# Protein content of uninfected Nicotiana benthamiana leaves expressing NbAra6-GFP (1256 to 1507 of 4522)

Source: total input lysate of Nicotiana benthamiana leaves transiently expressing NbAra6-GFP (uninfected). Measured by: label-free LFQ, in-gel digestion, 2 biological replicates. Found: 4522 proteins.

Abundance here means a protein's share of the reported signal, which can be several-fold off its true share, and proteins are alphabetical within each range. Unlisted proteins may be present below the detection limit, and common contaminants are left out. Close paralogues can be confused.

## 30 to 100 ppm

| id | protein name |
| --- | --- |
| NbD000717.1 | 5-methyltetrahydropteroyltriglutamate--homocysteine methyltransferase-like (XP_019232886.1) |
| NbD000769.1 | diaminopimelate epimerase, chloroplastic-like (XP_009774540.1) |
| NbD001032.1 | profilin-like (XP_019253280.1) |
| NbD001220.1 | mitochondrial phosphate carrier protein 3, mitochondrial-like (XP_016455550.1) |
| NbD001607.1 | tubulin alpha-3 chain (XP_009766182.1) |
| NbD001788.1 | uncharacterized protein LOC109212160 (XP_019231324.1) |
| NbD001960.1 | DAG protein, chloroplastic-like (XP_016499857.1) |
| NbD002127.1 | coatomer subunit alpha-1-like (XP_009794496.1) |
| NbD002281.1 | fructokinase-2 (XP_019253150.1) |
| NbD002691.1 | eukaryotic translation initiation factor 3 subunit H-like (XP_019266250.1) |
| NbD002963.1 | 60S ribosomal protein L4-like (XP_016493113.1) |
| NbD002999.1 | fructose-bisphosphate aldolase 6, cytosolic-like (XP_019265393.1) |
| NbD003005.1 | inositol monophosphatase 3 (XP_016514417.1) |
| NbD003109.1 | benzyl alcohol O-benzoyltransferase (XP_019232224.1) |
| NbD003388.1 | enoyl-[acyl-carrier-protein] reductase |
| NbD004085.1 | GTP-binding protein YPTM2 (XP_019252429.1) |
| NbD005225.1 | serine/threonine-protein phosphatase 2A 65 kDa regulatory subunit A beta isoform (XP_019256827.1) |
| NbD005456.1 | soluble inorganic pyrophosphatase-like isoform X1 (XP_019226784.1) |
| NbD005550.1 | uncharacterized protein At4g15545-like (XP_016460687.1) |
| NbD005681.1 | putative L-ascorbate peroxidase 6 isoform X1 (XP_019235454.1) |
| NbD005946.1 | nitrogen regulatory protein P-II homolog (XP_016448926.1) |
| NbD006467.1 | uncharacterized protein LOC109206144 (XP_019224479.1) |
| NbD006530.1 | aminopeptidase M1 (XP_009802370.1) |
| NbD007198.1 | fibrillarin 2 (CAK32531.1) |
| NbD007227.1 | 26S protease regulatory subunit 7 homolog A-like (XP_019225347.1) |
| NbD007961.1 | L-galactono-1,4-lactone dehydrogenase, mitochondrial (XP_019254343.1) |
| NbD008017.1 | uncharacterized protein LOC109205588 (XP_019223847.1) |
| NbD008169.1 | peptidyl-prolyl cis-trans isomerase FKBP12-like (XP_016514534.1) |
| NbD008196.1 | protein EXORDIUM-like 2 (XP_019260274.1) |
| NbD008277.1 | sec-independent protein translocase protein TATA, chloroplastic (XP_019229154.1) |
| NbD008305.1 | cytochrome b5 (XP_019248939.1) |
| NbD009255.1 | uncharacterized protein LOC107823677 (XP_016505855.1) |
| NbD009359.1 | 2-dehydro-3-deoxyphosphooctonate aldolase 1 (XP_019223387.1) |
| NbD009403.1 | ATP-dependent zinc metalloprotease FTSH, chloroplastic (XP_019225927.1) |
| NbD010035.1 | clathrin heavy chain 1-like (XP_019245324.1) |
| NbD010243.1 | GEM-like protein 1 (XP_016515955.1) |
| NbD010372.1 | 60S ribosomal protein L32-1-like (XP_009790634.1) |
| NbD010453.1 | uncharacterized protein LOC109208031 isoform X1 (XP_019226572.1) |
| NbD010766.1 | probable glutathione peroxidase 2 (XP_019228866.1) |
| NbD010849.1 | uncharacterized protein LOC107803330 (XP_016482507.1) |
| NbD011036.1 | metacaspase-4-like (XP_016506600.1) |
| NbD011145.1 | protein yippee-like At4g27740 (XP_016437032.1) |
| NbD011471.1 | probable linoleate 9S-lipoxygenase 5 (XP_019230725.1) |
| NbD011543.1 | type I inositol polyphosphate 5-phosphatase 8-like isoform X1 (XP_019243114.1) |
| NbD011602.1 | uncharacterized protein DDB_G0284459-like (XP_016453826.1) |
| NbD011626.1 | vesicle-associated membrane protein 722-like (XP_019228126.1) |
| NbD011824.1 | 40S ribosomal protein S2-3-like (XP_019223368.1) |
| NbD012105.1 | abscisic acid receptor PYR1-like (XP_019258442.1) |
| NbD012404.1 | eukaryotic translation initiation factor 3 subunit E (XP_016480123.1) |
| NbD013056.1 | uncharacterized protein LOC109244474 isoform X2 (XP_019267115.1) |
| NbD013144.1 | 40S ribosomal protein S10-1-like (XP_019239830.1) |
| NbD013353.1 | aquaporin PIP2-7 (XP_016467340.1) |
| NbD013359.1 | probable 26S proteasome non-ATPase regulatory subunit 3 (XP_016441825.1) |
| NbD013463.1 | hydroxymethylglutaryl-CoA synthase-like (XP_016474649.1) |
| NbD013980.1 | peptidyl-prolyl cis-trans isomerase CYP19-3-like (XP_009623610.1) |
| NbD014182.1 | elicitor-responsive protein 3 (XP_019234646.1) |
| NbD014382.1 | Partial, defensin-like protein 1.2 (AKQ53348.1) |
| NbD014899.1 | ribulose-phosphate 3-epimerase, cytoplasmic isoform-like (XP_019256955.1) |
| NbD014996.1 | uncharacterized protein LOC109228938 (XP_019249750.1) |
| NbD015114.1 | rhodanese-like domain-containing protein 4, chloroplastic (XP_019243697.1) |
| NbD015151.1 | photosynthetic NDH subunit of lumenal location 1, chloroplastic (XP_019253317.1) |
| NbD015278.1 | ras-related protein RABA2a-like (XP_019232588.1) |
| NbD015406.1 | uncharacterized protein At1g32220, chloroplastic-like (XP_019227572.1) |
| NbD016012.1 | uncharacterized oxidoreductase At4g09670-like (XP_019261732.1) |
| NbD016072.1 | glutathione S-transferase T1-like (XP_016460685.1) |
| NbD016284.1 | Partial, uncharacterized protein LOC107807761 (XP_016487687.1) |
| NbD016533.1 | ATP-dependent zinc metalloprotease FTSH, chloroplastic (XP_016485203.1) |
| NbD016904.1 | betaine aldehyde dehydrogenase, chloroplastic-like isoform X1 (XP_009776726.1) |
| NbD016942.1 | acyl-CoA-binding protein (XP_019263690.1) |
| NbD017747.1 | malonyl CoA-acyl carrier protein transacylase-like (XP_016436522.1) |
| NbD017959.1 | ras-related protein RABD2a-like (XP_016495270.1) |
| NbD018101.1 | glycine--tRNA ligase, chloroplastic/mitochondrial 2 isoform X1 (XP_009605753.1) |
| NbD018140.1 | mitochondrial outer membrane protein porin 4 (XP_019264634.1) |
| NbD018394.1 | gamma carbonic anhydrase 1, mitochondrial-like (XP_016437218.1) |
| NbD018658.1 | 40S ribosomal protein S26-3-like (XP_019248231.1) |
| NbD019009.1 | mitochondrial import receptor subunit TOM7-1 (XP_019261090.1) |
| NbD019185.1 | uncharacterized protein LOC104220124 (XP_009769241.1) |
| NbD019625.1 | pyruvate kinase 1, cytosolic-like (XP_016510003.1) |
| NbD019626.1 | uncharacterized protein LOC104097318 (XP_009602172.1) |
| NbD019809.1 | ATP-dependent Clp protease ATP-binding subunit CLPT2, chloroplastic-like (XP_016459017.1) |
| NbD020170.1 | 14 kDa proline-rich protein DC2.15-like (XP_016466161.1) |
| NbD020241.1 | 20 kDa chaperonin, chloroplastic-like (XP_016514519.1) |
| NbD021254.1 | dihydroxy-acid dehydratase, chloroplastic (XP_019249905.1) |
| NbD021547.1 | glucose-6-phosphate isomerase, cytosolic isoform X1 (XP_009775388.1) |
| NbD021715.1 | ras-related protein RABF2a (XP_019237282.1) |
| NbD022388.1 | MLP-like protein 423 (XP_019257042.1) |
| NbD022451.1 | 60S acidic ribosomal protein P2A-like (XP_016445868.1) |
| NbD022682.1 | protein RETICULATA-RELATED 4, chloroplastic-like (XP_019231614.1) |
| NbD022731.1 | eukaryotic translation initiation factor 5A-1/2-like (XP_016466098.1) |
| NbD022775.1 | cyprosin-like (XP_019239800.1) |
| NbD022941.1 | 26S proteasome non-ATPase regulatory subunit 1 homolog A-like (XP_016483882.1) |
| NbD022955.1 | Partial, transformer-2 protein homolog alpha isoform X2 (XP_019265897.1) |
| NbD022967.1 | isoflavone reductase homolog (XP_009615012.1) |
| NbD023275.1 | cytochrome b5-like (XP_016499323.1) |
| NbD023730.1 | uncharacterized protein LOC107820649 isoform X1 (XP_016502451.1) |
| NbD023786.1 | 60S ribosomal protein L23-like (XP_019240590.1) |
| NbD023811.1 | bifunctional protein FolD 2-like (XP_019242622.1) |
| NbD023997.1 | importin-5-like (XP_019251235.1) |
| NbD024213.1 | uncharacterized protein LOC107779229 isoform X1 (XP_016455092.1) |
| NbD024238.1 | uncharacterized protein LOC107804369 (XP_016483745.1) |
| NbD024372.1 | 3-oxoacyl-[acyl-carrier-protein] synthase I, chloroplastic (XP_019226972.1) |
| NbD024763.1 | aldehyde dehydrogenase family 2 member B7, mitochondrial-like (XP_016458382.1) |
| NbD024764.1 | spermidine synthase (XP_009777991.1) |
| NbD024768.1 | S-adenosylmethionine synthetase (BAR72289.1) |
| NbD024930.1 | protein BOLA4, chloroplastic/mitochondrial (XP_019259162.1) |
| NbD024934.1 | 30S ribosomal protein S1-like (XP_016514868.1) |
| NbD024969.1 | ADP,ATP carrier protein, mitochondrial (XP_016436941.1) |
| NbD025035.1 | proline synthase co-transcribed bacterial homolog protein-like (XP_019251789.1) |
| NbD025147.1 | catalase isozyme 3 (XP_016446003.1) |
| NbD025243.1 | uncharacterized protein OsI_027940 isoform X1 (XP_019247181.1) |
| NbD025342.1 | ABC transporter I family member 6, chloroplastic-like (XP_016468929.1) |
| NbD025367.1 | adenylosuccinate synthetase, chloroplastic-like (XP_009593625.1) |
| NbD025463.1 | thioredoxin O2, mitochondrial-like (XP_016505882.1) |
| NbD025695.1 | ADP-ribosylation factor-like protein 8b (XP_019228318.1) |
| NbD026241.1 | phosphoglycerate kinase, cytosolic-like (XP_019247706.1) |
| NbD026339.1 | glutathionyl-hydroquinone reductase YqjG-like isoform X1 (XP_016510986.1) |
| NbD026693.1 | protein FLUORESCENT IN BLUE LIGHT, chloroplastic-like (XP_009781618.1) |
| NbD026696.1 | mitochondrial import receptor subunit TOM9-2-like (XP_009801898.1) |
| NbD026977.1 | probable carboxylesterase SOBER1-like (XP_016482426.1) |
| NbD027825.1 | rhodanese-like domain-containing protein 4A, chloroplastic (XP_016443137.1) |
| NbD028070.1 | 40S ribosomal protein S26-3-like (XP_019250064.1) |
| NbD028519.1 | biotin carboxyl carrier protein of acetyl-CoA carboxylase-like isoform X1 (XP_016473104.1) |
| NbD028534.1 | sm-like protein LSM7 (XP_019234930.1) |
| NbD028661.1 | methylthioribose-1-phosphate isomerase isoform X1 (XP_019228473.1) |
| NbD028670.1 | peptidyl-prolyl cis-trans isomerase-like (XP_019235663.1) |
| NbD028860.1 | phenylalanine--tRNA ligase, chloroplastic/mitochondrial-like (XP_016499230.1) |
| NbD029635.1 | beta-galactosidase 8 (XP_009766589.1) |
| NbD029678.1 | xyloglucan endotransglucosylase/hydrolase protein 31-like (XP_019232369.1) |
| NbD029765.1 | prohibitin-3, mitochondrial-like (XP_016480797.1) |
| NbD029964.1 | 50S ribosomal protein L12, chloroplastic-like (XP_019253506.1) |
| NbD030476.1 | probable solanesyl-diphosphate synthase 3, chloroplastic (XP_016440145.1) |
| NbD031255.1 | proteasome subunit alpha type-4 (XP_019229943.1) |
| NbD031394.1 | ATP synthase subunit beta, mitochondrial (XP_019261587.1) |
| NbD031996.1 | tetraspanin-8-like (XP_016488556.1) |
| NbD032214.1 | delta-1-pyrroline-5-carboxylate dehydrogenase 12A1, mitochondrial-like (XP_016455426.1) |
| NbD032702.1 | protein disulfide-isomerase-like (XP_009801261.1) |
| NbD032851.1 | argininosuccinate synthase, chloroplastic-like (XP_016456901.1) |
| NbD033167.1 | probable glutathione S-transferase (XP_016497542.1) |
| NbD033219.1 | 60S ribosomal protein L8-like (XP_019250372.1) |
| NbD033346.1 | aminomethyltransferase, mitochondrial (XP_019252116.1) |
| NbD033813.1 | eukaryotic translation initiation factor 1A (XP_019249317.1) |
| NbD033982.1 | eukaryotic translation initiation factor 3 subunit F-like (XP_019257033.1) |
| NbD034185.1 | trigger factor-like protein TIG, Chloroplastic (XP_016503893.1) |
| NbD034187.1 | syntaxin-121-like (XP_019225491.1) |
| NbD034188.1 | 33 kDa ribonucleoprotein, chloroplastic-like (XP_016443475.1) |
| NbD034286.1 | prosaposin-like (XP_016497824.1) |
| NbD034616.1 | uncharacterized protein LOC104115016 (XP_009623879.1) |
| NbD034645.1 | mitochondrial import receptor subunit TOM9-2 (XP_019263515.1) |
| NbD035033.1 | nectarin-1-like (XP_019225992.1) |
| NbD035094.1 | non-specific lipid transfer protein GPI-anchored 1 (XP_009782722.1) |
| NbD035510.1 | protein BOLA2 (XP_019267391.1) |
| NbD035699.1 | 50S ribosomal protein 5, chloroplastic (XP_009606723.1) |
| NbD036111.1 | calreticulin-3-like (XP_016452363.1) |
| NbD036341.1 | polyadenylate-binding protein 2-like isoform X1 (XP_019263511.1) |
| NbD036369.1 | heme oxygenase 1, chloroplastic (XP_019246804.1) |
| NbD036596.1 | probable carboxylesterase 8 (XP_009758682.1) |
| NbD036671.1 | Nb cell deth marker (CBK52316.1) |
| NbD036754.1 | 40S ribosomal protein S24-1 (XP_019259789.1) |
| NbD037164.1 | proteasome subunit beta type-7-A-like (XP_016452503.1) |
| NbD037261.1 | early nodulin-like protein 2 (XP_016449436.1) |
| NbD037566.1 | peroxiredoxin Q, chloroplastic-like (XP_016453877.1) |
| NbD037816.1 | fatty-acid-binding protein 1-like isoform X2 (XP_016447134.1) |
| NbD037874.1 | gamma carbonic anhydrase-like 2, mitochondrial (XP_009775425.1) |
| NbD038147.1 | pyruvate dehydrogenase E1 component subunit beta-1, mitochondrial (XP_016514814.1) |
| NbD038435.1 | 60S ribosomal protein L37-3-like (XP_019260749.1) |
| NbD038510.1 | eukaryotic translation initiation factor 6-2 (XP_019231171.1) |
| NbD038633.1 | uncharacterized protein LOC107832845 (XP_016516226.1) |
| NbD038933.1 | 60S acidic ribosomal protein P1-like (XP_009773055.1) |
| NbD039206.1 | uroporphyrinogen decarboxylase, chloroplastic (XP_009610649.1) |
| NbD039539.1 | mitochondrial uncoupling protein 1 (XP_019250401.1) |
| NbD039620.1 | 40S ribosomal protein S8 (XP_019231274.1) |
| NbD039621.1 | peptidyl-prolyl cis-trans isomerase FKBP62-like (XP_016516153.1) |
| NbD039907.1 | uncharacterized protein LOC109241468 (XP_019263752.1) |
| NbD039978.1 | protease HtpX homolog (XP_016467316.1) |
| NbD040018.1 | uncharacterized protein LOC107812854 (XP_016493513.1) |
| NbD040351.1 | protein transport protein Sec61 subunit beta-like (XP_016497151.1) |
| NbD040581.1 | monodehydroascorbate reductase (XP_016455903.1) |
| NbD040707.1 | protein SLOW GREEN 1, chloroplastic-like (XP_016446236.1) |
| NbD041625.1 | probable glutathione S-transferase parA (XP_009776045.1) |
| NbD042405.1 | putative GDP-L-fucose synthase 2 (XP_016515182.1) |
| NbD042650.1 | probable plastid-lipid-associated protein 11 (XP_016453238.1) |
| NbD042757.1 | bifunctional protein FolD 4, chloroplastic-like (XP_016512010.1) |
| NbD043138.1 | 60S ribosomal protein L18a-like (XP_019241105.1) |
| NbD043395.1 | 3-oxoacyl-[acyl-carrier-protein] synthase 3 A, chloroplastic-like (XP_009767189.1) |
| NbD043546.1 | fructose-bisphosphate aldolase cytoplasmic isozyme-like (XP_016442298.1) |
| NbD043743.1 | uncharacterized protein At5g01610-like (XP_019249072.1) |
| NbD044252.1 | hsp70-Hsp90 organizing protein 2-like (XP_009595716.1) |
| NbD044342.1 | succinate dehydrogenase subunit 7A, mitochondrial (XP_016476761.1) |
| NbD044781.1 | probable low-specificity L-threonine aldolase 1 (XP_016455091.1) |
| NbD045598.1 | glutamate--glyoxylate aminotransferase 2 (XP_016485987.1) |
| NbD045814.1 | magnesium-protoporphyrin IX monomethyl ester [oxidative] cyclase, chloroplastic-like (XP_016463816.1) |
| NbD046161.1 | uncharacterized protein LOC107821402 (XP_016503320.1) |
| NbD046170.1 | serine/threonine-protein phosphatase PP2A catalytic subunit (XP_019238157.1) |
| NbD046687.1 | NADP-dependent D-sorbitol-6-phosphate dehydrogenase-like (XP_016442556.1) |
| NbD047125.1 | probable glutathione peroxidase 5 (XP_016492472.1) |
| NbD047140.1 | ubiquitin-activating enzyme E1 1-like (XP_009804780.1) |
| NbD047244.1 | uncharacterized protein LOC107827413 (XP_016510038.1) |
| NbD047705.1 | sm-like protein LSM2 (XP_019243322.1) |
| NbD047871.1 | ras-related protein RABC2a-like (XP_009793192.1) |
| NbD048548.1 | peptidyl-prolyl cis-trans isomerase CYP28, chloroplastic (XP_019256023.1) |
| NbD048640.1 | 2-Cys peroxiredoxin BAS1, chloroplastic-like (XP_019250319.1) |
| NbD048984.1 | protein CHAPERONE-LIKE PROTEIN OF POR1, chloroplastic-like isoform X1 (XP_016505615.1) |
| NbD049026.1 |  |
| NbD049076.1 | cell division protein FtsY homolog, chloroplastic (XP_018625091.1) |
| NbD049303.1 | 1,4-dihydroxy-2-naphthoyl-CoA synthase, peroxisomal-like isoform X1 (XP_016464181.1) |
| NbD049829.1 | Partial, 50S ribosomal protein L18, chloroplastic-like (XP_016513954.1) |
| NbD049915.1 | mitochondrial import inner membrane translocase subunit Tim9 (XP_019229363.1) |
| NbD050593.1 | uncharacterized protein LOC104218509 (XP_009767327.1) |
| NbD050770.1 | mannose-1-phosphate guanyltransferase alpha-B-like (XP_016448158.1) |
| NbD051103.1 | proline--tRNA ligase, chloroplastic/mitochondrial-like (XP_016455418.1) |
| NbD051661.1 | 60S ribosomal protein L17-1-like isoform X1 (XP_016515742.1) |
| NbD051735.1 | Partial, 40S ribosomal protein S14-2-like (XP_016511987.1) |
| NbD051797.1 | probable signal peptidase complex subunit 2 (XP_019258652.1) |
| NbD052450.1 | succinate dehydrogenase [ubiquinone] iron-sulfur subunit 2, mitochondrial-like (XP_019246884.1) |
| NbD052924.1 | probable protein phosphatase 2C 10 (XP_019261731.1) |
| NbD052939.1 | 60S ribosomal protein L13-2-like (XP_019225018.1) |
| NbE03053517.1 | Partial, dihydrolipoyllysine-residue acetyltransferase component 2 of pyruvate dehydrogenase complex, mitochondrial-like (XP_009774567.1) |
| NbE03053604.1 | coatomer subunit delta-like (XP_019223449.1) |
| NbE03053933.1 | vesicle-associated membrane protein 722 (XP_016507558.1) |
| NbE03054032.1 | uncharacterized protein LOC107801289 (XP_016480081.1) |
| NbE03054618.1 | glutathione reductase, chloroplastic isoform X1 (XP_016499056.1) |
| NbE03054714.1 | triosephosphate isomerase, chloroplastic-like (XP_019265119.1) |
| NbE03054881.1 | ubiquitin-conjugating enzyme E2 (ANE23920.1) |
| NbE03055871.1 | branched-chain-amino-acid aminotransferase 3, chloroplastic-like (XP_019267372.1) |
| NbE03057947.1 | outer envelope pore protein 37, chloroplastic (XP_009775837.1) |
| NbE03058149.1 | plasminogen activator inhibitor 1 RNA-binding protein-like (XP_016505397.1) |
| NbE03058383.1 | ( )-neomenthol dehydrogenase-like isoform X1 (XP_019238631.1) |
| NbE03060387.1 | protein FLX-like 2 (XP_019260820.1) |
| NbE03061041.1 | arginine--tRNA ligase, cytoplasmic-like isoform X1 (XP_016451823.1) |
| NbE03061900.1 | NADH dehydrogenase [ubiquinone] iron-sulfur protein 7, mitochondrial-like (XP_019233888.1) |
| NbE05063640.1 | biotin carboxyl carrier protein of acetyl-CoA carboxylase 1, chloroplastic-like (XP_016488425.1) |
| NbE05063849.1 | protease Do-like 2, chloroplastic (XP_019263077.1) |
| NbE05065246.1 | 1,4-alpha-glucan-branching enzyme 2-2, chloroplastic/amyloplastic-like isoform X1 (XP_009796283.1) |
| NbE05066995.1 | Partial, uncharacterized protein LOC108943857 (XP_018623879.1) |
| NbE05067157.1 | uncharacterized protein LOC104227702 isoform X2 (XP_009778309.1) |
| NbE05067366.1 | NADH dehydrogenase subunit J (plastid) (NP_054502.1) |
| NbE05067413.1 | aspartate--tRNA ligase 2, cytoplasmic-like isoform X2 (XP_018625759.1) |
| NbE05067471.1 | peroxisomal 2,4-dienoyl-CoA reductase (XP_019255501.1) |
| NbE05067848.1 | eIF-2-alpha kinase activator GCN1 (XP_019250941.1) |
| NbE05068018.1 | citrate synthase, glyoxysomal-like (XP_009596417.1) |
| NbE05068323.1 | ferredoxin-dependent glutamate synthase, chloroplastic (XP_009794669.1) |
| NbE05068548.1 | uncharacterized protein LOC104105385 (XP_009611969.1) |
| NbE05068591.1 | UDP-glucuronic acid decarboxylase 5-like (XP_019237406.1) |
| NbE05068628.1 | photosystem I assembly protein Ycf3 (plastid) (NP_054498.1) |
| NbE05068689.1 | aspartyl protease family protein 2-like (XP_019229845.1) |
| NbE44070762.1 | cytochrome c oxidase subunit 6b-1-like (XP_016508975.1) |
| NbE44071685.1 | 26S proteasome non-ATPase regulatory subunit 8 homolog A-like (XP_016490094.1) |
| NbE44071976.1 | chloroplast processing peptidase-like (XP_016478201.1) |
| NbE44072809.1 | 3-isopropylmalate dehydrogenase 2, chloroplastic-like (XP_016460677.1) |
| NbE44073768.1 | 50S ribosomal protein L17, chloroplastic-like (XP_016445885.1) |
| NbE44074001.1 | eukaryotic translation initiation factor 3 subunit B-like (XP_019240596.1) |
| NbE44074169.1 | photosystem II stability/assembly factor HCF136, chloroplastic-like isoform X1 (XP_016464814.1) |